**dnj-14 (DNaJ domain (Prokaryotic heat shock protein)) in Caenorhabditis elegans**

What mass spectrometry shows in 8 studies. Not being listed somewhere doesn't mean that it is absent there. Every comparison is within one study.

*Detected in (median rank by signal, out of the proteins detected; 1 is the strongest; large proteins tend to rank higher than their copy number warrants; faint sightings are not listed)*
* young adult  #2500 of 5200 (2 studies)
* whole animal  #3200 of 6000 (1 study)
* whole organism  #3100 of 4500 (3 studies, 2400 to 3100)

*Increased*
* whole adult Caenorhabditis elegans worms fed E. coli HT115 | adult day 12 vs adult day 2, both control RNAi | 1.7x (n=5)

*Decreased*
* soluble fraction of lysate from non-synchronized hsp-17 deletion Caenorhabditis elegans heated at 37 °C | added Sip1 vs no added chaperone | 1.5x (n=4)